Aedes aegypti 5571150 (ATP synthase subunit gamma) [Q16XK3]

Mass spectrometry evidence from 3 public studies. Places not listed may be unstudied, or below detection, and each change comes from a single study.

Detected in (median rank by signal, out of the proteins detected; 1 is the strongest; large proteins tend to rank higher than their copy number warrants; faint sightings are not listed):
  testis (Aedes aegypti with Wolbachia pipientis); #200 of 2400 (1 study)
  embryo (Aedes aegypti with Wolbachia pipientis); #210 of 1000 (1 study)
  larva; #240 of 860 (1 study)
  Aag-2 cells; #570 of 1400 (1 study)
  Aag-2 cells (Aedes aegypti with Chikungunya virus); #750 of 1300 (1 study)